**Glycine max Glycosyltransferase (LOC100816053)**

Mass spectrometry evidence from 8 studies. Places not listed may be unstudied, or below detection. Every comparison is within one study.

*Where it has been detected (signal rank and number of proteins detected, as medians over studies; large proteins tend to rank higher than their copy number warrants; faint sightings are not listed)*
- alternative protein food [no. 340 of 4300 (1 study)]
- seed [no. 390 of 3500 (1 study)]
- radicle [no. 420 of 3100 (1 study)]
- root [no. 730 of 5500 (1 study)]
- leaf [no. 940 of 4500 (2 studies, 840 to 1000)]
- miso (microbial community with Glycine max) [no. 520 of 1200 (1 study)]
- tofu [no. 630 of 1300 (1 study)]

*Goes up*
- first trifoliate leaves of soybean (Williams 82) seedlings grown hydroponically; low phosphate vs high phosphate: 1.5x (n=3)
- leaves of soybean plants (Glycine max); Tetranychus urticae infestation (21 days) vs not infested: 3.5x (n=3)
- roots including hypocotyl of 4-day-old soybean seedlings, cultivar Enrei; flooding (2 days) vs non-flooded, in wild type: 1.6x (n=3)
- roots including hypocotyl of 4-day-old soybean seedlings, flooding-tolerant mutant line; flooding (2 days) vs non-flooded, in mutant line: 1.8x (n=3)